== CRAL/TRIO domain-containing protein, putative (PF3D7_0920700) in Plasmodium falciparum ==

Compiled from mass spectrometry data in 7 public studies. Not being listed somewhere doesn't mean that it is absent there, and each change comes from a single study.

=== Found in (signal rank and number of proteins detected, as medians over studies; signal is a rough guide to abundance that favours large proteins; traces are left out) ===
  stage V gametocytes [#600 of 2300 (1 study)]
  cultured cells [#1300 of 3800 (2 studies, 960 to 1500)]
  asexual blood stage (Plasmodium falciparum with Homo sapiens) [#1800 of 5900 (1 study)]
  cultured cells (Plasmodium falciparum with Homo sapiens) [#1400 of 2500 (1 study)]
  gametocytes [#2300 of 4300 (1 study)]

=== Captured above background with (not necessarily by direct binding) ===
  streptavidin pull-downs from Plasmodium falciparum PfPhIL1-BirA-GFP blood-stage parasites vs streptavidin pull-downs from Plasmodium falciparum 3D7 blood-stage parasites; PhIL1-BirA-GFP with biotin vs wild-type 3D7 with biotin: 4.2× (n=2)
  streptavidin pull-downs from schizont-stage Plasmodium falciparum NF54 parasites cultured in human erythrocytes; PfSAMS-GFP-BirA pull-down vs wild-type NF54 control pull-down: quantified only in PfSAMS BioID (n=3)